## LD43650p (Mtch) in Drosophila melanogaster [Q9V3Y4]

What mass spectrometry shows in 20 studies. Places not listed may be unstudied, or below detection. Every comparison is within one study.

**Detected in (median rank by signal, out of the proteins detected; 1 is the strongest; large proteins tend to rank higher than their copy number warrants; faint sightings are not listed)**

prepupa	no. 680 of 6900 (1 study)
flight muscle	no. 420 of 2200 (1 study)
testis	no. 700 of 5700 (1 study)
head	no. 690 of 5300 (3 studies, 490 to 720)
trachea	no. 430 of 700 (1 study)
male accessory gland	no. 640 of 1500 (1 study)
whole body	no. 1000 of 3100 (3 studies, 540 to 1200)
female reproductive tract	no. 780 of 1700 (1 study)
S2R+ cells	no. 1300 of 4200 (1 study)
midgut	no. 830 of 1400 (3 studies, 260 to 940)
larva	no. 1600 of 5100 (2 studies, 1300 to 1900)

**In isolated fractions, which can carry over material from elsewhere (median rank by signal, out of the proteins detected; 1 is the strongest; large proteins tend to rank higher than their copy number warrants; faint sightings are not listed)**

Kc167 cells, nucleus	no. 250 of 3600 (1 study)
S2 cells, lipid droplets	no. 440 of 4100 (1 study)
L2-4 cells, membranes	no. 540 of 3900 (1 study)
L2-4 cells, final pellet	no. 860 of 3300 (1 study)

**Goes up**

P. entomophila infection (16 h) vs uninfected — dissected guts of adult female Drosophila melanogaster — 1.5× (n=5)

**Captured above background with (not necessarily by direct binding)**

Zuc IP vs OreR control IP — immunoprecipitates from DTME-crosslinked ovaries of Drosophila melanogaster — 7.7× (n=3)

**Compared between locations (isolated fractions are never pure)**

jump muscle vs flight muscle — Drosophila melanogaster — 4.4× lower (n=2)